== Danio rerio arf3b (ADP-ribosylation factor) ==

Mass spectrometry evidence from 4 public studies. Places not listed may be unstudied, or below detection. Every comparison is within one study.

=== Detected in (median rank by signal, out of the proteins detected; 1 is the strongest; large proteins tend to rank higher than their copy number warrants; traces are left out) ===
- endothelial cells; #320 of 2000 (1 study)
- larva; #690 of 1300 (1 study)
- embryo; #1000 of 1500 (1 study)

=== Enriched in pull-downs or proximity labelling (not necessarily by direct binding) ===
- AHA-labeled (4 mM, 48 h) vs unlabeled control [BONCAT (DBCO-agarose click) pull-downs from whole zebrafish larvae]: quantified only in AHA 48 h (n=3)